## MED4 Mediator of RNA polymerase II transcription subunit 4, Chaetomium thermophilum [G0S7Z4]

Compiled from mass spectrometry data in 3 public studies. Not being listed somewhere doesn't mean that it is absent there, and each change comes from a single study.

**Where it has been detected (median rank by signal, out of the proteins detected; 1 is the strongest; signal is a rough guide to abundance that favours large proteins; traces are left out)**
mycelium	no. 2100 of 3700 (1 study)
cultured cells	no. 3300 of 5000 (1 study)

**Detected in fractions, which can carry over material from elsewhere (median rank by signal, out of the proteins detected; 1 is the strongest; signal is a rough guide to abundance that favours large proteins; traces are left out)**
cultured cells, high-molecular-weight SEC fractions	no. 750 of 3000 (1 study)